## Proteome of mock-treated Arabidopsis thaliana Col-0 seedlings grown in liquid culture (rows 1–408 of 2042)

Whole Arabidopsis thaliana Col-0 seedlings were grown for ten days in liquid Murashige and Skoog medium with sucrose under continuous light. They were then given water as a mock treatment and harvested after 15 minutes. These plants are the untreated reference for experiments with a membrane-permeable analogue of 2′,3′-cAMP, a nucleotide released when RNA is degraded.

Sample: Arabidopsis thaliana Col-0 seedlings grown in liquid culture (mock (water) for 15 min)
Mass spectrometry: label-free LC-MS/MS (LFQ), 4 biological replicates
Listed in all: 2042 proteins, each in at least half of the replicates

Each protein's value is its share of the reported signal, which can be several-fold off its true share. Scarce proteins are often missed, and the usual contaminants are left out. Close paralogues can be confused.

symbol	protein_name	share (%)	detected_in
rbcL	Ribulose bisphosphate carboxylase large chain	5	4/4
GAPC1	Glyceraldehyde-3-phosphate dehydrogenase GAPC1, cytosolic	2.3	4/4
RCA	Ribulose bisphosphate carboxylase/oxygenase activase, chloroplastic	2.3	4/4
RBCS-3B/RBCS-2B	Ribulose bisphosphate carboxylase small subunit 3B, chloroplastic	2.2	4/4
atpB	ATP synthase subunit beta, chloroplastic	1.8	4/4
PSBO1	Oxygen-evolving enhancer protein 1-1, chloroplastic	1.6	4/4
ESM1	GDSL esterase/lipase ESM1	1.3	4/4
BGLU23	Beta-glucosidase 23	1.3	4/4
LHCB1.3/LHCB1.2/LHCB1.1	Chlorophyll a-b binding protein 1, chloroplastic	1.1	4/4
MLP328	MLP-like protein 328	1.1	4/4
ENO2	Bifunctional enolase 2/transcriptional activator	0.89	4/4
atpA	ATP synthase subunit alpha, chloroplastic	0.89	4/4
CPN20	20 kDa chaperonin, chloroplastic	0.88	4/4
RBCS-1A	Ribulose bisphosphate carboxylase small subunit 1A, chloroplastic	0.87	4/4
BCA1	Beta carbonic anhydrase 1, chloroplastic	0.82	4/4
PSBQ1	Oxygen-evolving enhancer protein 3-1, chloroplastic	0.81	4/4
PBP1	PYK10-binding protein 1	0.81	4/4
PGK1	Phosphoglycerate kinase 1, chloroplastic	0.8	4/4
MS1	5-methyltetrahydropteroyltriglutamate--homocysteine methyltransferase 1	0.79	4/4
CPN60A1	Chaperonin 60 subunit alpha 1, chloroplastic	0.76	4/4
PSBQ2	Oxygen-evolving enhancer protein 3-2, chloroplastic	0.73	4/4
CPN60B1	Chaperonin 60 subunit beta 1, chloroplastic	0.73	4/4
At5g19510	Elongation factor 1-beta 2	0.69	4/4
GLL23	Inactive GDSL esterase/lipase-like protein 23	0.65	4/4
TUFA	Elongation factor Tu, chloroplastic	0.65	4/4
FBA2	Fructose-bisphosphate aldolase 2, chloroplastic	0.64	4/4
HSP70-1	Heat shock 70 kDa protein 1	0.63	4/4
GAPB	Glyceraldehyde-3-phosphate dehydrogenase GAPB, chloroplastic	0.63	4/4
PSBP1	Oxygen-evolving enhancer protein 2-1, chloroplastic	0.6	4/4
MDH1	Malate dehydrogenase 1, cytoplasmic	0.58	4/4
HSP70-6	Heat shock 70 kDa protein 6, chloroplastic	0.56	4/4
At5g08670/At5g08690/At5g08680	ATP synthase subunit beta-1, mitochondrial	0.53	4/4
psaD1	Photosystem I reaction center subunit II-1, chloroplastic	0.52	4/4
GAPA1	Glyceraldehyde-3-phosphate dehydrogenase GAPA1, chloroplastic	0.5	4/4
RPL12C/RPL12A	Large ribosomal subunit protein bL12cx	0.5	4/4
CTIMC	Triosephosphate isomerase, cytosolic	0.5	4/4
TKL-1	Transketolase-1, chloroplastic	0.48	4/4
GSTF2	Glutathione S-transferase F2	0.47	4/4
PER32	Peroxidase 32	0.47	4/4
A2/A4/A3/…	Elongation factor 1-alpha 2	0.46	4/4
FBA8	Fructose-bisphosphate aldolase 8, cytosolic	0.46	4/4
GSTF9	Glutathione S-transferase F9	0.46	4/4
OASA1	Cysteine synthase 1	0.41	4/4
LHCA3	Photosystem I chlorophyll a/b-binding protein 3-1, chloroplastic	0.38	4/4
DHAR1	Glutathione S-transferase DHAR1, mitochondrial	0.38	4/4
LOS1	Elongation factor 2	0.38	4/4
CYP18-4	Peptidyl-prolyl cis-trans isomerase CYP18-4	0.36	4/4
CORI3	Cystine lyase CORI3	0.36	4/4
JAL34	Jacalin-related lectin 34	0.35	4/4
RBG7	Glycine-rich RNA-binding protein 7	0.33	4/4
GLN2	Glutamine synthetase, chloroplastic/mitochondrial	0.33	4/4
HSP90-2	Heat shock protein 90-2	0.32	4/4
NDK1	Nucleoside diphosphate kinase 1	0.32	4/4
TRX3	Thioredoxin H3	0.32	4/4
PGK3	Phosphoglycerate kinase 3, cytosolic	0.32	4/4
TGG1	Myrosinase 1	0.31	4/4
CICDH	Cytosolic isocitrate dehydrogenase [NADP]	0.31	4/4
RPSaA	Small ribosomal subunit protein uS2z	0.31	4/4
At1g53240	Malate dehydrogenase 1, mitochondrial	0.31	4/4
RPP2B	Large ribosomal subunit protein P2y	0.3	4/4
FSD1	Superoxide dismutase [Fe] 1, chloroplastic	0.29	4/4
VDAC1	Mitochondrial outer membrane protein porin 1	0.29	4/4
APX1	L-ascorbate peroxidase 1, cytosolic	0.29	4/4
HEL	Hevein-like preproprotein	0.29	4/4
NSP1	Thiohydroximate-O-sulfate sulfur/sulfate-lyase (nitrile-forming) NSP1	0.28	4/4
MDAR5	Monodehydroascorbate reductase, chloroplastic/mitochondrial	0.26	4/4
MLP423	MLP-like protein 423	0.26	4/4
BIP2	Heat shock 70 kDa protein BIP2	0.26	4/4
RPL12B	Large ribosomal subunit protein uL11y	0.25	4/4
RPP0B	Large ribosomal subunit protein uL10y	0.25	4/4
APA1	Aspartic proteinase A1	0.25	4/4
BAS1	2-Cys peroxiredoxin BAS1, chloroplastic	0.25	4/4
GSTU20	Glutathione S-transferase U20	0.25	4/4
PRXIIE	Peroxiredoxin-2E, chloroplastic	0.24	4/4
CYP20-3	Peptidyl-prolyl cis-trans isomerase CYP20-3, chloroplastic	0.24	4/4
At1g32060	Phosphoribulokinase, chloroplastic	0.24	4/4
GRF1	14-3-3-like protein GF14 chi	0.24	4/4
GLL22	GDSL esterase/lipase 22	0.23	4/4
PSAH2	Photosystem I reaction center subunit VI-2, chloroplastic	0.23	4/4
PDIL1-1	Protein disulfide isomerase-like 1-1	0.23	4/4
GSA2	Glutamate-1-semialdehyde 2,1-aminomutase 2, chloroplastic	0.23	4/4
RACK1A	Small ribosomal subunit protein RACK1z	0.22	4/4
PER34	Peroxidase 34	0.22	4/4
ACT7	Actin-7	0.22	4/4
THI1	Thiamine thiazole synthase, chloroplastic	0.22	4/4
CLPC1	Chaperone protein ClpC1, chloroplastic	0.21	4/4
DRT112	Plastocyanin major isoform, chloroplastic	0.21	4/4
GSTU19	Glutathione S-transferase U19	0.21	4/4
At1g30230	Elongation factor 1-delta 1	0.21	4/4
At3g55800	Sedoheptulose-1,7-bisphosphatase, chloroplastic	0.21	4/4
CAT3	Catalase-3	0.2	4/4
ADK1	Adenosine kinase 1	0.2	4/4
OASB	Cysteine synthase, chloroplastic/chromoplastic	0.2	4/4
UGP2	UTP--glucose-1-phosphate uridylyltransferase 2	0.2	4/4
RPS21C	Small ribosomal subunit protein eS21y	0.2	4/4
HSP90-5	Heat shock protein 90-5, chloroplastic	0.19	4/4
EIF4A1	Eukaryotic initiation factor 4A-1	0.19	4/4
RAN1/RAN3/RAN2	GTP-binding nuclear protein Ran-1	0.19	4/4
FBA1	Fructose-bisphosphate aldolase 1, chloroplastic	0.19	4/4
At3g52300	ATP synthase subunit d, mitochondrial	0.19	4/4
TGG2	Myrosinase 2	0.19	4/4
RPI3	Probable ribose-5-phosphate isomerase 3, chloroplastic	0.19	4/4
TUBB3/TUBB2	Tubulin beta-3 chain	0.19	4/4
At1g57720	Probable elongation factor 1-gamma 2	0.18	4/4
PLAT2	PLAT domain-containing protein 2	0.18	4/4
GLO1	Glycolate oxidase 1	0.18	4/4
PSAE1	Photosystem I reaction center subunit IV A, chloroplastic	0.18	4/4
At3g47520	Malate dehydrogenase, chloroplastic	0.17	4/4
GSTF8	Glutathione S-transferase F8, chloroplastic	0.17	4/4
psaC	Photosystem I iron-sulfur center	0.17	4/4
PSAN	Photosystem I reaction center subunit N, chloroplastic	0.17	4/4
RBG8	Glycine-rich RNA-binding protein 8	0.17	4/4
CP12-1	Calvin cycle protein CP12-1, chloroplastic	0.17	4/4
CCH	Copper transport protein CCH	0.17	4/4
PPA6	Soluble inorganic pyrophosphatase 6, chloroplastic	0.17	4/4
HSP90-7	Endoplasmin homolog	0.16	4/4
JAL35	Jacalin-related lectin 35	0.16	4/4
petA	Cytochrome f	0.16	4/4
HEMC	Porphobilinogen deaminase, chloroplastic	0.16	4/4
LTA2	Dihydrolipoyllysine-residue acetyltransferase component 4 of pyruvate dehydrogenase complex, chloroplastic	0.16	4/4
GSTF10	Glutathione S-transferase F10	0.16	4/4
CP29B	RNA-binding protein CP29B, chloroplastic	0.16	4/4
MDAR1	Monodehydroascorbate reductase 1, peroxisomal	0.16	4/4
TRXM2	Thioredoxin M2, chloroplastic	0.16	4/4
BCA2	Beta carbonic anhydrase 2, chloroplastic	0.15	4/4
GLN1-2	Glutamine synthetase cytosolic isozyme 1-2	0.15	4/4
LHCB5	Chlorophyll a-b binding protein CP26, chloroplastic	0.15	4/4
CP29A	29 kDa ribonucleoprotein, chloroplastic	0.15	4/4
VHA-A	V-type proton ATPase catalytic subunit A	0.15	4/4
BAM5	Beta-amylase 5	0.15	4/4
LAP1	Leucine aminopeptidase 1	0.15	4/4
NIT1	Nitrilase 1	0.15	4/4
RBCS-1B	Ribulose bisphosphate carboxylase small subunit 1B, chloroplastic	0.15	4/4
SAM1	S-adenosylmethionine synthase 1	0.15	4/4
CRC	12S seed storage protein CRC	0.14	4/4
CPN60	Chaperonin CPN60, mitochondrial	0.14	4/4
RGGC	RGG repeats nuclear RNA binding protein C	0.14	4/4
CHLI1	Magnesium-chelatase subunit ChlI-1, chloroplastic	0.14	4/4
FQR1	NAD(P)H dehydrogenase (quinone) FQR1	0.14	4/4
RPS12A	Small ribosomal subunit protein eS12z	0.14	4/4
MPPbeta	Probable mitochondrial-processing peptidase subunit beta, mitochondrial	0.14	4/4
ATX1	Copper transport protein ATX1	0.14	4/4
RIDA	Reactive Intermediate Deaminase A, chloroplastic	0.14	4/4
RPL11	Large ribosomal subunit protein uL11c	0.14	4/4
AAE3	Oxalate--CoA ligase	0.14	4/4
GLX1	Lactoylglutathione lyase GLX1	0.14	4/4
BGLU21	Beta-glucosidase 21	0.14	4/4
CYP19-1	Peptidyl-prolyl cis-trans isomerase CYP19-1	0.14	4/4
TUBA4/TUBA2	Tubulin alpha-4 chain	0.14	4/4
CPN10	10 kDa chaperonin, mitochondrial	0.14	4/4
SAHH1	Adenosylhomocysteinase 1	0.14	4/4
SHM4	Serine hydroxymethyltransferase 4	0.14	4/4
VHA-B1	V-type proton ATPase subunit B1	0.13	4/4
JAL33	Jacalin-related lectin 33	0.13	4/4
PGM2	Probable 2,3-bisphosphoglycerate-independent phosphoglycerate mutase 2	0.13	4/4
RPS18A	Small ribosomal subunit protein uS13z/uS13y/uS13x	0.13	4/4
At5g06290	2-Cys peroxiredoxin BAS1-like, chloroplastic	0.13	4/4
PGDH1	D-3-phosphoglycerate dehydrogenase 1, chloroplastic	0.13	4/4
SBP2	Selenium-binding protein 2	0.13	4/4
XYL1	Alpha-xylosidase 1	0.13	4/4
RPL4D	Large ribosomal subunit protein uL4y	0.12	4/4
IMDH1	3-isopropylmalate dehydrogenase 1, chloroplastic	0.12	4/4
RRF	Ribosome-recycling factor, chloroplastic	0.12	4/4
At2g37660	Uncharacterized protein At2g37660, chloroplastic	0.12	4/4
RPL9B	Large ribosomal subunit protein uL6z/uL6y	0.12	4/4
RPS20A	Small ribosomal subunit protein uS10z/uS10x	0.12	4/4
LOX2	Lipoxygenase 2, chloroplastic	0.12	4/4
LHCB2.2	Chlorophyll a-b binding protein 2.2, chloroplastic	0.12	4/4
At2g21870	Probable ATP synthase 24 kDa subunit, mitochondrial	0.12	4/4
LHCB3	Chlorophyll a-b binding protein 3, chloroplastic	0.12	4/4
At1g03680	Thioredoxin M1, chloroplastic	0.12	4/4
FDH1	Formate dehydrogenase, chloroplastic/mitochondrial	0.12	4/4
RGP1	UDP-arabinopyranose mutase 1	0.12	4/4
CRT1	Calreticulin-1	0.12	4/4
At3g58610	Ketol-acid reductoisomerase, chloroplastic	0.12	4/4
GDCST	Aminomethyltransferase, mitochondrial	0.12	4/4
RPP1A	Large ribosomal subunit protein P1w	0.12	4/4
At1g23190	Probable phosphoglucomutase, cytoplasmic 1	0.12	4/4
At1g78850	EP1-like glycoprotein 3	0.11	4/4
PRXIIF	Peroxiredoxin-2F, mitochondrial	0.11	4/4
AED3	Aspartyl protease AED3	0.11	4/4
RPS27AC	Ubiquitin-ribosomal protein eS31x fusion protein	0.11	4/4
ASP5	Aspartate aminotransferase, chloroplastic	0.11	4/4
SHM1	Serine hydroxymethyltransferase 1, mitochondrial	0.11	4/4
At1g78830	EP1-like glycoprotein 2	0.11	4/4
APS1	ATP sulfurylase 1, chloroplastic	0.11	4/4
PDIL2-1	Protein disulfide-isomerase like 2-1	0.11	4/4
CYSC1	Bifunctional L-3-cyanoalanine synthase/cysteine synthase C1, mitochondrial	0.11	4/4
ANN1	Annexin D1	0.11	4/4
MDAR2	Monodehydroascorbate reductase 2	0.11	4/4
CAM5/CAM6/CAM7/…	Calmodulin-5	0.1	4/4
MOD1	Enoyl-[acyl-carrier-protein] reductase [NADH], chloroplastic	0.1	4/4
ATPD	ATP synthase subunit delta, chloroplastic	0.1	4/4
GSTL3	Glutathione S-transferase L3	0.1	4/4
TCTP1	Translationally-controlled tumor protein 1	0.1	4/4
ADF3	Actin-depolymerizing factor 3	0.1	4/4
SIR	Assimilatory sulfite reductase (ferredoxin), chloroplastic	0.1	4/4
RPS21B	Small ribosomal subunit protein eS21z	0.1	4/4
At1g56190	Phosphoglycerate kinase 2, chloroplastic	0.1	4/4
ASP2	Aspartate aminotransferase, cytoplasmic isozyme 1	0.1	4/4
HEME2	Uroporphyrinogen decarboxylase 2, chloroplastic	0.1	4/4
BGLU22	Beta-glucosidase 22	0.1	4/4
FBA6	Fructose-bisphosphate aldolase 6, cytosolic	0.1	4/4
FBA3	Fructose-bisphosphate aldolase 3, chloroplastic	0.1	4/4
HSP70-9	Heat shock 70 kDa protein 9, mitochondrial	0.1	4/4
At4g10480	Nascent polypeptide-associated complex subunit alpha-like protein 4	0.1	4/4
CPEFG	Elongation factor G, chloroplastic	0.099	4/4
RPL23A	Large ribosomal subunit protein uL14x/uL14z/uL14y	0.099	4/4
NIR1	Ferredoxin--nitrite reductase, chloroplastic	0.098	4/4
rps5	Small ribosomal subunit protein uS5c	0.098	4/4
KTI4	Kunitz trypsin inhibitor 4	0.097	4/4
CCOAOMT1	Caffeoyl-CoA O-methyltransferase 1	0.097	4/4
LFNR1	Ferredoxin--NADP reductase, leaf isozyme 1, chloroplastic	0.096	4/4
PER45	Peroxidase 45	0.096	4/4
ACT8	Actin-8	0.096	4/4
RPS7C	Small ribosomal subunit protein eS7x	0.096	4/4
MSD1	Superoxide dismutase [Mn] 1, mitochondrial	0.096	4/4
At5g02240	Uncharacterized protein At5g02240	0.095	4/4
RPS1	Small ribosomal subunit protein bS1c	0.094	4/4
GGAT1	Glutamate--glyoxylate aminotransferase 1	0.094	4/4
PCAP1	Plasma membrane-associated cation-binding protein 1	0.094	4/4
RPL1	Large ribosomal subunit protein uL1c	0.094	4/4
ANN2	Annexin D2	0.094	4/4
BXL1	Beta-D-xylosidase 1	0.094	4/4
VDAC3	Mitochondrial outer membrane protein porin 3	0.093	4/4
CYP18-3	Peptidyl-prolyl cis-trans isomerase CYP18-3	0.092	4/4
CSP41B	Chloroplast stem-loop binding protein of 41 kDa b, chloroplastic	0.091	4/4
VHA-E1	V-type proton ATPase subunit E1	0.091	4/4
AOR	NADPH-dependent alkenal/one oxidoreductase, chloroplastic	0.091	4/4
psbF	Cytochrome b559 subunit beta	0.091	4/4
PSRP2	Small ribosomal subunit protein cS22	0.089	4/4
NDPK3	Nucleoside diphosphate kinase III, chloroplastic/mitochondrial	0.089	4/4
TIM	Triosephosphate isomerase, chloroplastic	0.089	4/4
PAP6	Plastid-lipid-associated protein 6, chloroplastic	0.089	4/4
RPP3B	Large ribosomal subunit protein P3y	0.088	3/4
VDAC2	Mitochondrial outer membrane protein porin 2	0.088	4/4
PED1	3-ketoacyl-CoA thiolase 2, peroxisomal	0.088	4/4
FTSH2	ATP-dependent zinc metalloprotease FTSH 2, chloroplastic	0.087	4/4
LHCA2	Photosystem I chlorophyll a/b-binding protein 2, chloroplastic	0.087	4/4
BGLU18	Beta-D-glucopyranosyl abscisate beta-glucosidase	0.086	4/4
PHB3	Prohibitin-3, mitochondrial	0.085	4/4
PORB	Protochlorophyllide reductase B, chloroplastic	0.085	4/4
CAC2	Biotin carboxylase, chloroplastic	0.084	4/4
LPD1	Dihydrolipoyl dehydrogenase 1, mitochondrial	0.083	4/4
DAP	LL-diaminopimelate aminotransferase, chloroplastic	0.083	4/4
PTAC16	Protein PLASTID TRANSCRIPTIONALLY ACTIVE 16, chloroplastic	0.083	4/4
MP3	Probable steroid-binding protein 3	0.083	4/4
At3g15360	Thioredoxin M4, chloroplastic	0.082	4/4
RPS14B	Small ribosomal subunit protein uS11y	0.082	4/4
CPN10-2	10 kDa chaperonin 2, chloroplastic	0.082	4/4
RD21A	Cysteine proteinase RD21A	0.082	4/4
PRXIIB	Peroxiredoxin-2B	0.082	4/4
RPS5A	Small ribosomal subunit protein uS7z	0.081	4/4
CAT2	Catalase-2	0.081	4/4
CML13	Probable calcium-binding protein CML13	0.08	4/4
petC	Cytochrome b6-f complex iron-sulfur subunit, chloroplastic	0.079	4/4
CLPP5	ATP-dependent Clp protease proteolytic subunit 5, chloroplastic	0.078	4/4
IIL1	3-isopropylmalate dehydratase large subunit, chloroplastic	0.078	4/4
ACBP6	Acyl-CoA-binding domain-containing protein 6	0.078	4/4
ARP1	Large ribosomal subunit protein uL3z	0.077	4/4
DHAR3	Glutathione S-transferase DHAR3, chloroplastic	0.077	4/4
GAMMACA2	Gamma carbonic anhydrase 2, mitochondrial	0.076	4/4
PAB8	Polyadenylate-binding protein 8	0.076	4/4
HSP70-14	Heat shock 70 kDa protein 14	0.076	4/4
HSP70-7	Heat shock 70 kDa protein 7, chloroplastic	0.076	4/4
rpl14	Large ribosomal subunit protein uL14c	0.076	4/4
PETs	Polyprotein of EF-Ts, chloroplastic	0.076	4/4
PGD3	6-phosphogluconate dehydrogenase, decarboxylating 3, chloroplastic	0.075	4/4
GAPA2	Glyceraldehyde-3-phosphate dehydrogenase GAPA2, chloroplastic	0.075	4/4
At4g02530	Thylakoid lumenal 16.5 kDa protein, chloroplastic	0.075	4/4
PDH2	Pyruvate dehydrogenase E1 component subunit beta-1, mitochondrial	0.075	4/4
CRA1	12S seed storage protein CRA1	0.074	4/4
At2g20420	Succinate--CoA ligase [ADP-forming] subunit beta, mitochondrial	0.074	4/4
At5g13450	ATP synthase subunit O, mitochondrial	0.074	4/4
GRF6	14-3-3-like protein G-BOX factor 14 lambda	0.074	4/4
LEC	Lectin-like protein LEC	0.074	4/4
PER39	Peroxidase 39	0.073	4/4
At4g16260	Probable glucan endo-1,3-beta-glucosidase At4g16260	0.072	4/4
CP33	RNA-binding protein CP33, chloroplastic	0.072	4/4
At2g31390	Probable fructokinase-1	0.071	4/4
PSBO2	Oxygen-evolving enhancer protein 1-2, chloroplastic	0.071	4/4
HCF136	Photosystem II stability/assembly factor HCF136, chloroplastic	0.071	4/4
METK4	S-adenosylmethionine synthase 4	0.071	4/4
GDH2	Glutamate dehydrogenase 2	0.071	4/4
CURT1B	Protein CURVATURE THYLAKOID 1B, chloroplastic	0.07	4/4
RPP2A	Large ribosomal subunit protein P2z	0.07	4/4
BTR1	Protein BTR1	0.069	4/4
ML3	MD-2-related lipid-recognition protein 3	0.069	4/4
PGM1	2,3-bisphosphoglycerate-independent phosphoglycerate mutase 1	0.069	4/4
NADP-ME2	NADP-dependent malic enzyme 2	0.069	4/4
RPS2C	Small ribosomal subunit protein uS5x	0.068	4/4
PER57	Peroxidase 57	0.068	4/4
RPP1C	Large ribosomal subunit protein P1y	0.068	4/4
PDIL1-2	Protein disulfide isomerase-like 1-2	0.067	4/4
atpE	ATP synthase epsilon chain, chloroplastic	0.067	4/4
RPE	Ribulose-5-phosphate-3-epimerase, chloroplastic	0.066	4/4
STIC2	Nucleoid-associated protein At2g24020, chloroplastic	0.066	4/4
HEMB1	Delta-aminolevulinic acid dehydratase 1, chloroplastic	0.066	4/4
TIG	Trigger factor-like protein TIG, Chloroplastic	0.066	4/4
At4g22670	FAM10 family protein At4g22670	0.065	4/4
YchF1	Obg-like ATPase 1	0.065	4/4
AAC1	ADP,ATP carrier protein 1, mitochondrial	0.064	4/4
TGG3	Putative myrosinase 3	0.064	3/4
GSTF7	Glutathione S-transferase F7	0.063	4/4
RPS6B	Small ribosomal subunit protein eS6y	0.063	4/4
GRF3	14-3-3-like protein GF14 psi	0.063	4/4
PRF2	Profilin-2	0.063	4/4
FLA8	Fasciclin-like arabinogalactan protein 8	0.063	4/4
CPN60B2	Chaperonin 60 subunit beta 2, chloroplastic	0.062	4/4
FTSH5	ATP-dependent zinc metalloprotease FTSH 5, chloroplastic	0.062	4/4
LHCA4	Chlorophyll a-b binding protein 4, chloroplastic	0.062	4/4
ATPC1	ATP synthase gamma chain 1, chloroplastic	0.062	4/4
CDSP32	Thioredoxin-like protein CDSP32, chloroplastic	0.062	4/4
APXS	L-ascorbate peroxidase S, chloroplastic/mitochondrial	0.061	4/4
RPL5A	Large ribosomal subunit protein uL18z	0.061	4/4
FBA4	Fructose-bisphosphate aldolase 4, cytosolic	0.061	3/4
CFBP1	Fructose-1,6-bisphosphatase 1, chloroplastic	0.061	4/4
RPL11A/RPL11B	Large ribosomal subunit protein uL5z	0.06	4/4
P23-1	Co-chaperone protein p23-1	0.06	4/4
BCA4	Beta carbonic anhydrase 4	0.06	4/4
AKR2A	Ankyrin repeat domain-containing protein 2A	0.06	4/4
ADH2	Alcohol dehydrogenase class-3	0.059	4/4
ASP1	Aspartate aminotransferase, mitochondrial	0.059	4/4
RPL9	Large ribosomal subunit protein bL9c	0.059	4/4
MS2	5-methyltetrahydropteroyltriglutamate--homocysteine methyltransferase 2	0.059	4/4
PSB27-1	Photosystem II repair protein PSB27-H1, chloroplastic	0.059	4/4
PAB2	Polyadenylate-binding protein 2	0.058	4/4
HOL1	Thiocyanate methyltransferase 1	0.058	4/4
At5g58330	Malate dehydrogenase [NADP], chloroplastic	0.058	4/4
CP31A	31 kDa ribonucleoprotein, chloroplastic	0.057	4/4
BFRUCT4	Acid beta-fructofuranosidase 4, vacuolar	0.057	4/4
PER3	Peroxidase 3	0.057	4/4
IPP2	Isopentenyl-diphosphate Delta-isomerase II, chloroplastic	0.057	4/4
METK3	S-adenosylmethionine synthase 3	0.057	4/4
CAC3	Acetyl-coenzyme A carboxylase carboxyl transferase subunit alpha, chloroplastic	0.057	4/4
RPL8A	Large ribosomal subunit protein uL2z	0.056	4/4
RPS8A	Small ribosomal subunit protein eS8z	0.056	4/4
ENODL2	Early nodulin-like protein 2	0.056	4/4
RPS3A	Small ribosomal subunit protein uS3z	0.056	4/4
COR47	Dehydrin COR47	0.056	4/4
CBSX3	CBS domain-containing protein CBSX3, mitochondrial	0.056	4/4
GRXS15	Monothiol glutaredoxin-S15, mitochondrial	0.055	4/4
PER12	Peroxidase 12	0.055	4/4
NIT3	Nitrilase 3	0.055	4/4
At1g09640	Probable elongation factor 1-gamma 1	0.055	4/4
PSAT1	Phosphoserine aminotransferase 1, chloroplastic	0.055	4/4
PDX13	Pyridoxal 5'-phosphate synthase subunit PDX1.3	0.055	4/4
LHCA1	Chlorophyll a-b binding protein 6, chloroplastic	0.055	4/4
OMT1	Flavone 3'-O-methyltransferase 1	0.054	4/4
TIC40	Protein TIC 40, chloroplastic	0.054	4/4
CYS1	Cysteine proteinase inhibitor 1	0.054	4/4
NTF2B	Nuclear transport factor 2B	0.053	4/4
CBR2	NADH-cytochrome b5 reductase-like protein	0.053	4/4
PRF1	Profilin-1	0.053	4/4
CLPR3	ATP-dependent Clp protease proteolytic subunit-related protein 3, chloroplastic	0.053	4/4
RPS15A	Small ribosomal subunit protein uS19u	0.053	4/4
RPL4A	Large ribosomal subunit protein uL4z	0.052	4/4
BFRUCT3	Acid beta-fructofuranosidase 3, vacuolar	0.052	4/4
At3g13930	Dihydrolipoyllysine-residue acetyltransferase component 2 of pyruvate dehydrogenase complex, mitochondrial	0.052	4/4
RPS19A	Small ribosomal subunit protein eS19z	0.052	4/4
SFGH	S-formylglutathione hydrolase	0.052	4/4
RPL10	Large ribosomal subunit protein uL10c	0.051	4/4
RPS16-1	Small ribosomal subunit protein bS16cy	0.051	4/4
RPS17B	Small ribosomal subunit protein eS17y	0.05	4/4
TIF3I1	Eukaryotic translation initiation factor 3 subunit I	0.05	4/4
PMDH2	Malate dehydrogenase 2, peroxisomal	0.05	4/4
MTHFR1	Methylenetetrahydrofolate reductase (NADH) 1	0.05	4/4
ALEU	Thiol protease aleurain	0.049	4/4
MLP43	MLP-like protein 43	0.049	4/4
SCP2	Sterol carrier protein 2	0.049	4/4
SDH5	Succinate dehydrogenase subunit 5, mitochondrial	0.049	4/4
PLAT1	PLAT domain-containing protein 1	0.049	4/4
RPL27AC	Large ribosomal subunit protein uL15x	0.049	4/4
GRXC2	Glutaredoxin-C2	0.049	4/4
RD21B	Probable cysteine protease RD21B	0.048	4/4
RPS6	Small ribosomal subunit protein bS6c	0.048	4/4
AIG2B	Protein AIG2 B	0.048	4/4
psbE	Cytochrome b559 subunit alpha	0.048	4/4
MPPalpha1	Probable mitochondrial-processing peptidase subunit alpha-1, mitochondrial	0.048	4/4
ACO3	Aconitate hydratase 3, mitochondrial	0.048	4/4
RFNR1	Ferredoxin--NADP reductase, root isozyme 1, chloroplastic	0.048	4/4
CPX1	Coproporphyrinogen-III oxidase 1, chloroplastic	0.047	4/4
ASN2	Asparagine synthetase [glutamine-hydrolyzing] 2	0.047	4/4
XTH4	Xyloglucan endotransglucosylase/hydrolase protein 4	0.046	4/4
LFNR2	Ferredoxin--NADP reductase, leaf isozyme 2, chloroplastic	0.046	4/4
EMB3003	Dihydrolipoyllysine-residue acetyltransferase component 5 of pyruvate dehydrogenase complex, chloroplastic	0.046	4/4
CLPP4	ATP-dependent Clp protease proteolytic subunit 4, chloroplastic	0.046	4/4
GLU1	Ferredoxin-dependent glutamate synthase 1, chloroplastic/mitochondrial	0.046	4/4
NDPK2	Nucleoside diphosphate kinase II, chloroplastic	0.046	4/4
BXL4	Beta-D-xylosidase 4	0.045	4/4
NTR2	Thioredoxin reductase 2	0.045	4/4
NAI2	TSA1-like protein	0.045	4/4
TIM9	Mitochondrial import inner membrane translocase subunit TIM9	0.045	4/4
At5g55070	Dihydrolipoyllysine-residue succinyltransferase component of 2-oxoglutarate dehydrogenase complex 1, mitochondrial	0.045	4/4
GRF2	14-3-3-like protein GF14 omega	0.045	4/4
At2g20360	NADH dehydrogenase [ubiquinone] 1 alpha subcomplex subunit 9, mitochondrial	0.044	4/4
TIL	Temperature-induced lipocalin-1	0.044	4/4
UMK3	UMP-CMP kinase 3	0.044	4/4
PAP3	Probable plastid-lipid-associated protein 3, chloroplastic	0.044	4/4
JAL22	Jacalin-related lectin 22	0.044	4/4
ALDH2B4	Aldehyde dehydrogenase family 2 member B4, mitochondrial	0.043	4/4
CDC48A/CDC48E	Cell division control protein 48 homolog A	0.043	4/4
PDIL1-4	Protein disulfide isomerase-like 1-4	0.043	4/4
PER69	Peroxidase 69	0.043	4/4
XTH7	Probable xyloglucan endotransglucosylase/hydrolase protein 7	0.043	4/4
FOLD2	Bifunctional protein FolD 2	0.043	4/4
SAM2	S-adenosylmethionine synthase 2	0.043	4/4
RPL23AB/RPL23AA	Large ribosomal subunit protein uL23y	0.043	4/4

Photosynthetic and Calvin cycle proteins lead the list, including Rubisco subunits, Rubisco activase, oxygen-evolving complex proteins and chloroplast ATP synthase. Because whole seedlings include roots, proteins of the endoplasmic reticulum bodies typical of Brassicaceae seedling roots also rank high, such as the myrosinase-like beta-glucosidase BGLU23 (PYK10), its binding partner PBP1, the lectin JAL34 and GDSL lipases.